Title: CXXS1 – Thioredoxin-like protein CXXS1 in Arabidopsis thaliana

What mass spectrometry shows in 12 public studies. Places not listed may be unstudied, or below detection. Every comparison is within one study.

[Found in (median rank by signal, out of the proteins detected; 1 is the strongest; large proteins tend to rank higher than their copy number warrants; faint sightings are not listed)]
- whole plant [#3200 of 8500 (2 studies, 2700 to 3600)]
- leaf epidermis [#2300 of 3700 (1 study)]
- seedling [#3600 of 6100 (5 studies, 2100 to 4600)]
- seed [#4100 of 7800 (1 study)]

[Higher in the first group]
- Cvi-0 vs Col-0, imbibed seeds, monosomal fraction — seeds of Arabidopsis thaliana accession Cvi-0 vs seeds of Arabidopsis thaliana accession Col-0 — 3-fold (n=3)
- Cvi-0 vs Col-0, imbibed seeds, polysomal fraction — seeds of Arabidopsis thaliana accession Cvi-0 vs seeds of Arabidopsis thaliana accession Col-0 — 2.6-fold (n=3)
- carbon starvation vs control with carbon — Arabidopsis thaliana Col-0 plants — 1.5-fold (n=4)
- carbon starvation vs control with carbon, in atg7 knockout — Arabidopsis thaliana plants — 1.5-fold (n=4)

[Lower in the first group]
- ciaf1-1 mutant vs wild type Col-0 — leaves of mature rosette of Arabidopsis thaliana — 1.4-fold (n=2)
- imbibed (48 h) vs after-ripened seeds, monosomal fraction — seeds of Arabidopsis thaliana accession Col-0 — 3.2-fold (n=3)
- nitrogen starvation vs control with nitrogen, in atg5 knockout — Arabidopsis thaliana plants — 6.4-fold (n=4)
- nitrogen starvation vs control with nitrogen, in atg7 knockout — Arabidopsis thaliana plants — 1.8-fold (n=4)
- nitrogen starvation vs control with nitrogen, in atg8 nine-gene mutant — Arabidopsis thaliana plants — 2.5-fold (n=4)

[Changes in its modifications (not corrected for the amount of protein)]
- K102 ubiquitination (K-ε-GG) (Q8LDI5): dexamethasone (10 µM, 6 h, VND7 induction) vs mock, in VND7-VP16-GR line — 10-day-old Arabidopsis thaliana seedlings — 1.6-fold higher (n=4)